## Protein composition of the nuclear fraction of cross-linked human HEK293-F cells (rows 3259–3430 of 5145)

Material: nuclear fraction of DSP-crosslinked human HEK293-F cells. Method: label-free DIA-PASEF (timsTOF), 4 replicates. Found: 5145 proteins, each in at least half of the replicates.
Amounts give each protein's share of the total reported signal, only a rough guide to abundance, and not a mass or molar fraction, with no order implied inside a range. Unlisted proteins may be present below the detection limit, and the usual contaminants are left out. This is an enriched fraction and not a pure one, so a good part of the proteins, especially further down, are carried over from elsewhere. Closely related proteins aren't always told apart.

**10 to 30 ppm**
- ACOT13
- ACTC1
- AEBP2
- AKAP1
- AKT2
- AP3S1
- APPL1
- ARFGAP1
- ARHGEF1
- ARIH2
- ARL14EP
- ASCC2
- BRD7
- C3orf38
- CCDC71L
- CCNY
- CCZ1B/CCZ1
- CD59
- CDK2AP1
- CENPI
- CENPM
- CENPS
- CEP131
- CEP85
- CHMP1B
- COBL
- COG4
- CRK
- CRYZL1
- DCAKD
- DCK
- DCXR
- DICER1
- DTYMK
- DYNLRB1
- EHD1
- EHD4
- EIF3J
- EME1
- EPHA4
- EPHB4
- EPM2AIP1
- EPS15
- EPS8
- ERBIN
- ESCO1
- EXOC5
- FABP5
- FAM32A
- FKBP10
- FKBP15
- FKRP
- FTH1
- GABARAPL2
- GALK1
- GALNT4
- GATAD1
- GIT1
- GIT2
- GPC1
- GRHPR
- HAUS6
- HSD17B12
- HSPB8
- HYCC1
- IFT57
- INO80
- IPO11
- ITPR2
- JADE3
- KAT5
- KCTD12
- KDM5B
- KGD4
- KIF11
- KNSTRN
- LAMTOR4
- LARP4
- LCOR
- LPP
- LRBA
- LRCH2
- LRPAP1
- MBNL2
- MEF2C
- MICOS13
- MLLT10
- MOB4
- MRPL28
- MRPL47
- MRPL55
- NEK9
- NFYB
- NOB1
- NOTCH2
- NSFL1C
- NUDT5
- OCIAD2
- OXA1L
- PARD3
- PAX3
- PHF19
- PHF20L1
- PIBF1
- PKN1
- PLD3
- PLD6
- PMPCA
- PNMA2
- PPFIBP1
- PPP1R12C
- PPP6R3
- PRDM16
- PTDSS1
- PYGB
- PYM1
- RAB32
- RAD51AP1
- RBM47
- RMND1
- RNASEH2B
- RNF213
- SACS
- SALL2
- SAP30L
- SAR1B
- SASS6
- SCAI
- SDF2L1
- SEC62
- SETD7
- SETX
- SH3BGRL2
- SIRT1
- SLF2
- SMPDL3B
- SNX1
- SPART
- SRPK2
- STAMBP
- STX4
- TAB1
- TBC1D10B
- TBCE
- TDG
- TDP1
- TFCP2
- TFRC
- THUMPD1
- TRAPPC3
- TRIOBP
- TRMT10C
- TRMT61A
- TRPT1
- TRUB1
- UBAP2
- UBQLN1
- UCK2
- USP14
- UTP23
- VAMP3
- VPS11
- VPS26B
- VPS26C
- VPS51
- ZFHX4
- ZFP91
- ZMYND11
- ZNF446
- ZNF668
- ZPR1
- ZRSR2P1/ZRSR2